**hutC Histidine utilization repressor in Pseudomonas aeruginosa**

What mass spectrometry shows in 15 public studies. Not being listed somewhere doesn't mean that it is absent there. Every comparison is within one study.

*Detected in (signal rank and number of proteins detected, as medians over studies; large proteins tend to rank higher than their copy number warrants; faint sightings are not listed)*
* cultured cells (Pseudomonas aeruginosa with Pseudomonas phage WCHPA-P1): rank 970 of 3400 (1 study)
* pellicle biofilm: rank 970 of 1800 (1 study)
* cultured cells (Pseudomonas aeruginosa with Pseudomonas phage phiKZ): rank 1300 of 3000 (2 studies, 960 to 1600)
* cultured cells: rank 1500 of 2800 (13 studies, middle half 1300 to 1500)

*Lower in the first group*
* nutrient-replete growth vs 48 h nitrogen starvation — Pseudomonas aeruginosa UCBPP-PA14 cells in MOPS minimal medium — 2.4-fold (n=4)